**Rho GDP-dissociation inhibitor 3 (RhoGDI) in Drosophila melanogaster**

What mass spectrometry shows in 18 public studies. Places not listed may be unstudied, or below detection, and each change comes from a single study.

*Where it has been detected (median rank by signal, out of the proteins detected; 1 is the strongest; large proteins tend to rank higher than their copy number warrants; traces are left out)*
* prepupa [#300 of 6900 (1 study)]
* S2 cells (Drosophila melanogaster with Cricket paralysis virus) [#170 of 1400 (1 study)]
* S2 cells [#200 of 1400 (1 study)]
* larva [#500 of 5100 (2 studies)]
* S2R+ cells [#540 of 4200 (1 study)]
* midgut [#380 of 1400 (3 studies, 350 to 480)]
* embryo [#480 of 1600 (1 study)]
* head [#1000 of 5300 (3 studies, 560 to 1900)]
* whole body [#860 of 3100 (3 studies, 730 to 920)]
* testis [#1700 of 5700 (1 study)]
* flight muscle [#1300 of 2200 (1 study)]

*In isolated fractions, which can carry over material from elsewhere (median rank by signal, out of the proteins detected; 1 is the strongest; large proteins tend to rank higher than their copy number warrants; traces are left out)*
* L2-4 cells, cytoplasm [#130 of 3300 (1 study)]
* L2-4 cells, membranes [#230 of 3900 (1 study)]
* L2-4 cells, soluble nuclear extract [#240 of 3800 (1 study)]
* L2-4 cells, chromatin [#250 of 3400 (1 study)]
* L2-4 cells, final pellet [#760 of 3300 (1 study)]

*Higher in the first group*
* salm knockdown vs wild type — indirect flight muscles of adult Drosophila melanogaster — 1.8-fold (n=2)

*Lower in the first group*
* P. entomophila infection (16 h) vs uninfected — dissected guts of adult female Drosophila melanogaster — 1.9-fold (n=5)

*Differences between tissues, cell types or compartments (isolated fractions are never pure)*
* jump muscle vs flight muscle — Drosophila melanogaster — 1.3-fold higher (n=2)